nagB (Glucosamine-6-phosphate deaminase 1) in Bacillus subtilis [O35000]

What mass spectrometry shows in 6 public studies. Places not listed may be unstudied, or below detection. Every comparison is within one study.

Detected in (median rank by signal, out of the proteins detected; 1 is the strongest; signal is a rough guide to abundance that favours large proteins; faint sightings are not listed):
- spores and germinating cells: no. 900 of 1500 (1 study)
- cultured cells: no. 1200 of 1700 (3 studies, 780 to 1300)
- pellicle biofilm: no. 1500 of 2500 (1 study)

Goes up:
- Bacillus subtilis PY79 wild-type cells | 3% ethanol (60 min) vs untreated | 2.5x (n=3)
- Bacillus subtilis PY79 cells with clean deletion of rsbRA-rsbS and all other stressosome components | 3% ethanol (60 min) vs untreated, in stressosome deletion strain | 2.4x (n=3)
- Bacillus subtilis PY79 cells with stop codons in rsbRA and rsbS and deletion of other stressosome components | 3% ethanol (60 min) vs untreated, in rsbRA/rsbS stop-codon strain | 3.6x (n=3)
- Bacillus subtilis cultures grown in LB medium at 37 °C | 30 min at 54 °C vs before heat shock, ymcA deletion | 3.2x (n=3)
- Bacillus subtilis cultures grown in LB medium at 37 °C | 60 min at 54 °C vs before heat shock, ymcA deletion | 4.2x (n=3)
- Bacillus subtilis 168 cells grown in LB | transition phase vs late exponential phase, wild type | 1.7x (n=4)
- pellicle biofilm of Bacillus subtilis NCIB 3610 | 32 h vs 8 h of biofilm growth | 1.8x (n=3)